Bacteroides thetaiotaomicron susC (TonB-dependent receptor SusC)

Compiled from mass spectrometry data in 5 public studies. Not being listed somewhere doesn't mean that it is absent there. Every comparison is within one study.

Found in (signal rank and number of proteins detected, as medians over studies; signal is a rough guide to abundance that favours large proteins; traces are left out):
- cultured cells (Bacteroides thetaiotaomicron with Agathobacter rectalis)	rank 200 of 2000 (1 study)
- cultured cells	rank 570 of 2100 (2 studies, 180 to 950)

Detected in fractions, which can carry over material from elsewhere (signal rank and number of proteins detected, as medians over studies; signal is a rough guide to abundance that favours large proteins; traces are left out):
- cultured cells, outer membrane vesicles	rank 190 of 760 (1 study)
- cultured cells, membranes	rank 680 of 3200 (1 study)

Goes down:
- egg-white protein vs yeast protein as sole carbon source — Bacteroides thetaiotaomicron VPI-5482 cultures in minimal medium — 19-fold (n=4)
- BT1221 (G6PDH) deletion vs wild type — whole cells of Bacteroides thetaiotaomicron VPI-5482 — 2-fold (n=6)